**Protein content of pooled human cerebrospinal fluid cleared of cells and debris (rows 1–265 of 1060)**

Pooled cerebrospinal fluid from a clinical biobank was spun at increasing speeds to remove cells, debris and apoptotic bodies. It served as the starting material and reference for isolating extracellular vesicles. The study asked whether L1CAM, a membrane protein often used to capture supposedly neuron-derived vesicles, is actually vesicle-associated.

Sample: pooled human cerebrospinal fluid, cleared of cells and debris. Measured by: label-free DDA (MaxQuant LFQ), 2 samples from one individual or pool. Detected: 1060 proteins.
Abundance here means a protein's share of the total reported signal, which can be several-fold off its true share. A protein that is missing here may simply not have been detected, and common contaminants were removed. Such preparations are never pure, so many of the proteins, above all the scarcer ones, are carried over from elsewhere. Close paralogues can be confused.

- ALB Albumin; 27%
- TF Serotransferrin; 10%
- C3 Complement C3; 2.9%
- SERPINA1 Alpha-1-antitrypsin; 2.8%
- IGHG1 Immunoglobulin heavy constant gamma 1; 2.7%
- PTGDS Prostaglandin-H2 D-isomerase; 2.6%
- APOE Apolipoprotein E; 2.5%
- APOA1 Apolipoprotein A-I; 2.3%
- HPX Hemopexin; 2%
- C4B Complement C4-B; 1.8%
- CST3 Cystatin-C; 1.6%
- A2M Alpha-2-macroglobulin; 1.4%
- ORM1 Alpha-1-acid glycoprotein 1; 1.3%
- HP Haptoglobin; 1.3%
- GC Vitamin D-binding protein; 1.1%
- CP Ceruloplasmin; 1%
- IGKC Immunoglobulin kappa constant; 1%
- GSN Gelsolin; 0.98%
- CHGB Secretogranin-1; 0.92%
- ORM2 Alpha-1-acid glycoprotein 2; 0.92%
- CLU Clusterin; 0.9%
- AGT Angiotensinogen; 0.88%
- DKK3 Dickkopf-related protein 3; 0.88%
- IGHG2 Immunoglobulin heavy constant gamma 2; 0.8%
- SERPINA3 Alpha-1-antichymotrypsin; 0.79%
- APOD Apolipoprotein D; 0.76%
- TTR Transthyretin; 0.76%
- CHGA Chromogranin-A; 0.75%
- SERPINF1 Pigment epithelium-derived factor; 0.68%
- IGHA1 Immunoglobulin heavy constant alpha 1; 0.61%
- SERPINC1 Antithrombin-III; 0.56%
- SPP1 Osteopontin; 0.54%
- AHSG Alpha-2-HS-glycoprotein; 0.51%
- ENPP2 Autotaxin; 0.49%
- FN1 Fibronectin; 0.48%
- CNDP1 Beta-Ala-His dipeptidase; 0.46%
- SERPING1 Plasma protease C1 inhibitor; 0.44%
- IGLC2 Ig lambda-2 chain C regions; 0.41%
- APOA4 Apolipoprotein A-IV; 0.4%
- B4GAT1 Beta-1,4-glucuronyltransferase 1; 0.39%
- SPARCL1 SPARC-like protein 1; 0.38%
- APLP1 Amyloid beta precursor like protein 1; 0.38%
- PLG Plasminogen; 0.37%
- CFH Complement factor H; 0.37%
- NRCAM Neuronal cell adhesion molecule; 0.34%
- CFB Complement factor B; 0.33%
- APP Amyloid-beta precursor protein; 0.33%
- CHL1 Neural cell adhesion molecule L1-like protein; 0.32%
- CLSTN1 Calsyntenin-1; 0.31%
- A1BG Alpha-1B-glycoprotein; 0.3%
- SCG3 Secretogranin-3; 0.29%
- B2M Beta-2-microglobulin; 0.29%
- CNTN1 Contactin-1; 0.26%
- HBB Hemoglobin subunit beta; 0.26%
- KLK6 Kallikrein-6; 0.25%
- F2 Prothrombin; 0.25%
- KNG1 Kininogen-1; 0.23%
- NCAM1 Neural cell adhesion molecule 1; 0.23%
- IGHG4 Immunoglobulin heavy constant gamma 4; 0.22%
- SOD1 Superoxide dismutase [Cu-Zn]; 0.22%
- EFEMP1 EGF-containing fibulin-like extracellular matrix protein 1; 0.21%
- VGF Neurosecretory protein VGF; 0.19%
- FBLN1 Fibulin-1; 0.19%
- NELL2 Protein kinase C-binding protein NELL2; 0.18%
- HBA1 Hemoglobin subunit alpha; 0.18%
- VTN Vitronectin; 0.18%
- APOA2 Apolipoprotein A-II; 0.17%
- FGB Fibrinogen beta chain; 0.16%
- PRNP Major prion protein; 0.16%
- AZGP1 Zinc-alpha-2-glycoprotein; 0.15%
- FCGBP IgGFc-binding protein; 0.14%
- FGA Fibrinogen alpha chain; 0.13%
- ITIH4 Inter-alpha-trypsin inhibitor heavy chain H4; 0.13%
- SERPINF2 Alpha-2-antiplasmin; 0.13%
- FGG Fibrinogen gamma chain; 0.13%
- RELN Reelin; 0.12%
- PSAP Prosaposin; 0.12%
- IGFBP6 Insulin-like growth factor-binding protein 6; 0.12%
- AFM Afamin; 0.12%
- IGFBP7 Insulin-like growth factor-binding protein 7; 0.12%
- C7 Complement component C7; 0.12%
- NPC2 NPC intracellular cholesterol transporter 2; 0.12%
- RBP4 Retinol-binding protein 4; 0.12%
- IGHG3 Immunoglobulin heavy constant gamma 3; 0.12%
- OGN Mimecan; 0.12%
- RNASE1 Ribonuclease pancreatic; 0.11%
- CPE Carboxypeptidase E; 0.11%
- SCG5 Neuroendocrine protein 7B2; 0.11%
- SOD3 Extracellular superoxide dismutase [Cu-Zn]; 0.11%
- LSAMP Limbic system-associated membrane protein; 0.11%
- HRG Histidine-rich glycoprotein; 0.11%
- IGFBP2 Insulin-like growth factor-binding protein 2; 0.1%
- CTSD Cathepsin D; 0.097%
- BCAN Brevican core protein; 0.096%
- IGKV3-20 Immunoglobulin kappa variable 3-20; 0.095%
- SERPIND1 Heparin cofactor 2; 0.094%
- APOH Beta-2-glycoprotein 1; 0.09%
- C1S Complement C1s subcomponent; 0.085%
- CLEC3B Tetranectin; 0.085%
- CD14 Monocyte differentiation antigen CD14; 0.083%
- PCSK1N ProSAAS; 0.083%
- COL6A1 Collagen alpha-1(VI) chain; 0.082%
- SERPINA6 Corticosteroid-binding globulin; 0.081%
- GM2A Ganglioside GM2 activator; 0.079%
- C1R Complement C1r subcomponent; 0.078%
- NPTXR Neuronal pentraxin receptor; 0.078%
- CDH2 Cadherin-2; 0.077%
- PENK Proenkephalin-A; 0.077%
- THY1 Thy-1 membrane glycoprotein; 0.077%
- PCOLCE Procollagen C-endopeptidase enhancer 1; 0.076%
- LGALS3BP Galectin-3-binding protein; 0.074%
- DAG1 Dystroglycan 1; 0.074%
- ITIH2 Inter-alpha-trypsin inhibitor heavy chain H2; 0.074%
- PLTP Phospholipid transfer protein; 0.07%
- CACNA2D1 Voltage-dependent calcium channel subunit alpha-2/delta-1; 0.069%
- FAT2 Protocadherin Fat 2; 0.068%
- NTM Neurotrimin; 0.068%
- NCAN Neurocan core protein; 0.068%
- MEGF8 Multiple epidermal growth factor-like domains protein 8; 0.067%
- CNTN2 Contactin-2; 0.066%
- APLP2 Amyloid beta precursor like protein 2; 0.065%
- AMBP Protein AMBP; 0.065%
- CD59 CD59 glycoprotein; 0.065%
- PAM Peptidyl-glycine alpha-amidating monooxygenase; 0.065%
- PROS1 Vitamin K-dependent protein S; 0.065%
- CHI3L1 Chitinase-3-like protein 1; 0.065%
- ITIH5 Inter-alpha-trypsin inhibitor heavy chain H5; 0.063%
- CRTAC1 Cartilage acidic protein 1; 0.063%
- NCAM2 Neural cell adhesion molecule 2; 0.062%
- SCG2 Secretogranin-2; 0.061%
- ECM1 Extracellular matrix protein 1; 0.06%
- FAM3C Protein FAM3C; 0.06%
- SEMA7A Semaphorin-7A; 0.058%
- NRXN1 Neurexin-1; 0.058%
- SPARC SPARC; 0.058%
- SIRPA/SIRPB1 Tyrosine-protein phosphatase non-receptor type substrate 1; 0.057%
- PEBP1 Phosphatidylethanolamine-binding protein 1; 0.054%
- NRXN3 Neurexin-3; 0.054%
- LUM Lumican; 0.053%
- HSPG2 Basement membrane-specific heparan sulfate proteoglycan core protein; 0.053%
- LRG1 Leucine-rich alpha-2-glycoprotein; 0.053%
- PKM Pyruvate kinase PKM; 0.053%
- C9 Complement component C9; 0.052%
- ITIH1 Inter-alpha-trypsin inhibitor heavy chain H1; 0.052%
- IGHV3-13 Immunoglobulin heavy variable 3-13; 0.05%
- CFI Complement factor I; 0.049%
- NFASC Neurofascin; 0.047%
- NPTX1 Neuronal pentraxin-1; 0.045%
- CADM1 Cell adhesion molecule 1; 0.045%
- C4A Complement C4-A; 0.044%
- PTPRZ1 Receptor-type tyrosine-protein phosphatase zeta; 0.044%
- TIMP1 Metalloproteinase inhibitor 1; 0.043%
- PGLYRP2 N-acetylmuramoyl-L-alanine amidase; 0.043%
- KIF5C/KIF5B/KIF5A Kinesin heavy chain isoform 5C; 0.043%, detected in 1 of 2
- RTN4R Reticulon-4 receptor; 0.043%
- C1QC Complement C1q subcomponent subunit C; 0.042%
- SCRG1 Scrapie-responsive protein 1; 0.041%
- LMAN2 Vesicular integral-membrane protein VIP36; 0.04%
- PIK3IP1 Phosphoinositide-3-kinase-interacting protein 1; 0.04%
- CADM4 Cell adhesion molecule 4; 0.038%
- F12 Coagulation factor XII; 0.038%
- IGKV1-17 Immunoglobulin kappa variable 1-17; 0.037%
- NUCB1 Nucleobindin-1; 0.037%
- F5 Coagulation factor V; 0.036%
- IGHM Immunoglobulin heavy constant mu; 0.036%
- ALCAM CD166 antigen; 0.036%
- C1QB Complement C1q subcomponent subunit B; 0.036%
- C2 Complement C2; 0.036%
- MMP2 72 kDa type IV collagenase; 0.035%
- SERPINA4 Kallistatin; 0.035%
- SEZ6 Seizure protein 6 homolog; 0.035%
- GOT1 Aspartate aminotransferase, cytoplasmic; 0.035%
- IGLL5/IGLC1 Immunoglobulin lambda-like polypeptide 5; 0.035%
- EPHA4 Ephrin type-A receptor 4; 0.034%
- BTD Biotinidase; 0.034%
- ATP6AP1 V-type proton ATPase subunit S1; 0.032%
- CDH13 Cadherin-13; 0.032%
- OPCML Opioid-binding protein/cell adhesion molecule; 0.032%
- IGKV4-1 Immunoglobulin kappa variable 4-1; 0.032%
- NRXN2 Neurexin-2; 0.032%
- LRP1 Prolow-density lipoprotein receptor-related protein 1; 0.031%
- LCAT Phosphatidylcholine-sterol acyltransferase; 0.031%
- IGHA2 Immunoglobulin heavy constant alpha 2; 0.031%
- SEZ6L Seizure 6-like protein; 0.03%
- MCAM Cell surface glycoprotein MUC18; 0.029%
- NEO1 Neogenin; 0.029%
- CALR Calreticulin; 0.029%
- SERPINA7 Thyroxine-binding globulin; 0.028%
- TGFBI Transforming growth factor-beta-induced protein ig-h3; 0.028%
- NEGR1 Neuronal growth regulator 1; 0.028%
- TPP1 Tripeptidyl-peptidase 1; 0.028%
- C5 Complement C5; 0.028%
- CFD Complement factor D; 0.027%
- PI16 Peptidase inhibitor 16; 0.027%
- PON1 Serum paraoxonase/arylesterase 1; 0.026%
- CD44 CD44 antigen; 0.026%
- COL1A1 Collagen alpha-1(I) chain; 0.026%
- SERPINI1 Neuroserpin; 0.026%
- ACTB/ACTG1 Actin, cytoplasmic 1; 0.025%
- TNXB Tenascin-X; 0.025%
- C8B Complement component C8 beta chain; 0.025%
- IGKV1-5 Immunoglobulin kappa variable 1-5; 0.025%
- TIMP2 Metalloproteinase inhibitor 2; 0.025%
- ALDOA Fructose-bisphosphate aldolase A; 0.025%
- IGFBP4 Insulin-like growth factor-binding protein 4; 0.024%
- PEBP4 Phosphatidylethanolamine-binding protein 4; 0.024%
- CSF1R Macrophage colony-stimulating factor 1 receptor; 0.024%
- NID1 Nidogen-1; 0.024%
- IGF2 Insulin-like growth factor 2; 0.024%
- SEZ6L2 Seizure 6-like protein 2; 0.023%
- MAN2A2 Alpha-mannosidase 2x; 0.023%
- TMEM132A Transmembrane protein 132A; 0.022%
- IGHV3-23 Immunoglobulin heavy variable 3-23; 0.022%
- CTSB Cathepsin B; 0.021%
- IGSF8 Immunoglobulin superfamily member 8; 0.021%
- PLXNB2 Plexin-B2; 0.021%
- OMG Oligodendrocyte-myelin glycoprotein; 0.021%
- IGLV3-21 Immunoglobulin lambda variable 3-21; 0.021%
- C6 Complement component C6; 0.021%
- COL18A1 Collagen alpha-1(XVIII) chain; 0.021%
- C8A Complement component C8 alpha chain; 0.02%
- IL6ST Interleukin-6 receptor subunit beta; 0.02%
- LAMA2 Laminin subunit alpha-2; 0.02%
- LDHB L-lactate dehydrogenase B chain; 0.02%
- GPX3 Glutathione peroxidase 3; 0.02%
- CADM3 Cell adhesion molecule 3; 0.02%
- CLSTN2 Calsyntenin-2; 0.02%
- OMD Osteomodulin; 0.019%
- SAA4 Serum amyloid A-4 protein; 0.019%
- C8G Complement component C8 gamma chain; 0.019%
- C16orf89 UPF0764 protein C16orf89; 0.019%
- CNTNAP4 Contactin-associated protein-like 4; 0.019%
- CD163 Scavenger receptor cysteine-rich type 1 protein M130; 0.019%
- UBA52/RPS27A/UBB/… Ubiquitin-ribosomal protein eL40 fusion protein; 0.018%
- PTPRN2 Receptor-type tyrosine-protein phosphatase N2; 0.018%
- PLXDC2 Plexin domain-containing protein 2; 0.018%
- FSTL1 Follistatin-related protein 1; 0.017%
- MAN1A1 Mannosyl-oligosaccharide 1,2-alpha-mannosidase IA; 0.017%
- SPOCK1 Testican-1; 0.017%
- SLITRK3 SLIT and NTRK-like protein 3; 0.017%
- QSOX1 Sulfhydryl oxidase 1; 0.017%
- VSTM2A V-set and transmembrane domain-containing protein 2A; 0.017%
- PTPRS Receptor-type tyrosine-protein phosphatase S; 0.017%
- LRRC4B Leucine-rich repeat-containing protein 4B; 0.017%
- ADGRL1 Adhesion G protein-coupled receptor L1; 0.017%
- SPOCK2 Testican-2; 0.017%
- CNTFR Ciliary neurotrophic factor receptor subunit alpha; 0.017%
- FSTL4 Follistatin-related protein 4; 0.016%
- ENDOD1 Endonuclease domain-containing 1 protein; 0.016%
- ATRN Attractin; 0.016%
- HABP2 Factor VII-activating protease; 0.016%
- ISLR Immunoglobulin superfamily containing leucine-rich repeat protein; 0.015%
- RNASET2 Ribonuclease T2; 0.015%
- ALDOC Fructose-bisphosphate aldolase C; 0.015%
- VCAN Versican core protein; 0.015%
- LY6H Lymphocyte antigen 6H; 0.015%
- CFHR1 Complement factor H-related protein 1; 0.015%
- COL6A3 Collagen alpha-3(VI) chain; 0.015%
- PVALB Parvalbumin alpha; 0.015%
- FBLN2 Fibulin-2; 0.015%
- IGKV3-11 Immunoglobulin kappa variable 3-11; 0.015%
- POMGNT1 Protein O-linked-mannose beta-1,2-N-acetylglucosaminyltransferase 1; 0.015%
- LYNX1 Ly-6/neurotoxin-like protein 1; 0.015%
- IGLV1-47 Immunoglobulin lambda variable 1-47; 0.015%
- AGRN Agrin; 0.015%

Proteins that enter from blood, such as albumin, transferrin, complement C3, immunoglobulins and alpha-1-antitrypsin, sit at the top. Brain-derived proteins typical of cerebrospinal fluid also rank highly, including prostaglandin-H2 D-isomerase (beta-trace), cystatin C, transthyretin from the choroid plexus, and the neuroendocrine chromogranins and secretogranins. Values are shares of total protein signal, not absolute amounts, and the replicates are technical repeats of a single pooled sample.